At2g29210 splicing factor PWI domain-containing protein in Arabidopsis thaliana

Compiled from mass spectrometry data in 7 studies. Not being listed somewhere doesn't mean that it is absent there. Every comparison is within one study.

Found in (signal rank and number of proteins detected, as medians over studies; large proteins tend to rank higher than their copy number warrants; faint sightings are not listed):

  embryo | #200 of 1900 (1 study)
  whole plant | #5000 of 10000 (1 study)

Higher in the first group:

  ciaf1-1 mutant vs wild type Col-0 — leaves of mature rosette of Arabidopsis thaliana — 1.4-fold (n=2)

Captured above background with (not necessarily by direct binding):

  ACINUS-TurboID vs TurboID-YFP control — streptavidin pull-downs from 10-day-old Arabidopsis thaliana seedlings — 120-fold (n=3)
  PININ-TurboID vs TurboID-YFP control — streptavidin pull-downs from 10-day-old Arabidopsis thaliana seedlings — 91-fold (n=3)
  ACINUS-VENUS-TurboID pull-down vs YFP-TurboID control pull-down — anti-GFP pull-downs from nucleus-enriched extracts of 10-day-old Arabidopsis thaliana seedlings — quantified only in ACINUS bait (n=3)
  RSB-TurboID pull-down vs YFP-TurboID control — streptavidin pull-downs from biotin-treated Arabidopsis thaliana seedlings expressing TurboID fusions — 37-fold (n=3)

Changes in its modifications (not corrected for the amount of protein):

  S312 and/or S314 phosphorylation (AT2G29210): phosphate vs phosphate-starved — Arabidopsis thaliana suspension cell cultures — 2.8-fold lower (n=4)
  S391 phosphorylation (AT2G29210): phosphate vs phosphate-starved — Arabidopsis thaliana suspension cell cultures — 5.4-fold lower (n=4)
  S391 phosphorylation (AT2G29210): phosphate vs phosphite — Arabidopsis thaliana suspension cell cultures — 4.1-fold lower (n=3)
  S393 phosphorylation (AT2G29210): phosphate vs phosphate-starved — Arabidopsis thaliana suspension cell cultures — 5.4-fold lower (n=4)
  S393 phosphorylation (AT2G29210): phosphate vs phosphite — Arabidopsis thaliana suspension cell cultures — 4.1-fold lower (n=3)
  S401 and/or S403 phosphorylation (AT2G29210): phosphate vs phosphate-starved — Arabidopsis thaliana suspension cell cultures — 2.2-fold lower (n=4)
  S401 and/or S403 phosphorylation (AT2G29210): phosphate vs phosphite — Arabidopsis thaliana suspension cell cultures — 3.1-fold lower (n=3)
  S446 phosphorylation (AT2G29210): phosphate vs phosphate-starved — Arabidopsis thaliana suspension cell cultures — 4.2-fold higher (n=4)
  S531 and/or T533 phosphorylation (AT2G29210): phosphate vs phosphate-starved — Arabidopsis thaliana suspension cell cultures — 5.1-fold lower (n=4)
  S531 and/or T533 phosphorylation (AT2G29210): phosphite vs phosphate-starved — Arabidopsis thaliana suspension cell cultures — 3.5-fold higher (n=3)
  S531 and/or T533 phosphorylation (AT2G29210): phosphate vs phosphite — Arabidopsis thaliana suspension cell cultures — 21-fold lower (n=3)
  S620 phosphorylation (AT2G29210): phosphite vs phosphate-starved — Arabidopsis thaliana suspension cell cultures — 7.9-fold higher (n=3)
  S620 phosphorylation (AT2G29210): phosphate vs phosphite — Arabidopsis thaliana suspension cell cultures — 28-fold lower (n=3)
  S622 phosphorylation (AT2G29210): phosphate vs phosphate-starved — Arabidopsis thaliana suspension cell cultures — 8.3-fold lower (n=4)
  S622 phosphorylation (AT2G29210): phosphate vs phosphite — Arabidopsis thaliana suspension cell cultures — 33-fold lower (n=3)
  S629 phosphorylation (AT2G29210): phosphate vs phosphate-starved — Arabidopsis thaliana suspension cell cultures — 7.8-fold lower (n=4)
  S629 phosphorylation (AT2G29210): phosphite vs phosphate-starved — Arabidopsis thaliana suspension cell cultures — 7.3-fold higher (n=3)
  S629 phosphorylation (AT2G29210): phosphate vs phosphite — Arabidopsis thaliana suspension cell cultures — 62-fold lower (n=3)
  S631 phosphorylation (AT2G29210): phosphate vs phosphate-starved — Arabidopsis thaliana suspension cell cultures — 8.7-fold lower (n=4)
  S631 phosphorylation (AT2G29210): phosphate vs phosphite — Arabidopsis thaliana suspension cell cultures — 31-fold lower (n=3)
  S740 and/or S747 phosphorylation (AT2G29210): phosphate vs phosphate-starved — Arabidopsis thaliana suspension cell cultures — 2-fold lower (n=4)